## Anti-Flag pull-down of Flag-tagged KCC2 from adult rat neocortex compared with PBS-injected control cortex

KCC2, encoded by Slc12a5, is a neuron-specific potassium-chloride co-transporter that extrudes chloride from mature neurons. This keeps GABAA receptor signalling inhibitory, and KCC2 also influences dendritic spines and excitatory synapses through its binding partners. Here the neocortex of adult rats was infected to express Flag-tagged KCC2, or injected with PBS as a control. Detergent extracts of both were captured on anti-Flag beads to find proteins that co-purify with the transporter.

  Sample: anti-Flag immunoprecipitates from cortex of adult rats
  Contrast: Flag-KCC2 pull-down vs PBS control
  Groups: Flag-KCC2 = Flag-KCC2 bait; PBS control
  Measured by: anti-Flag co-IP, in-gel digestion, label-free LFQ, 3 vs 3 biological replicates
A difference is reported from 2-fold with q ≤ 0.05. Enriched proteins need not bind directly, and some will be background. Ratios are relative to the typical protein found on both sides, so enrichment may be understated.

Of 1269 proteins compared, 1 was enriched.

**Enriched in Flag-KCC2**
  Slc12a5, Solute carrier family 12 member 5 | 68x, 3/3 agree, q=0.01

The tagged bait, KCC2 itself, clearly stands out over the control capture, which shows that the pull-down worked. Candidate partners that are bound more weakly or in smaller amounts, such as scaffold proteins at inhibitory synapses, may not separate from the background of proteins that stick to the beads at this stringency.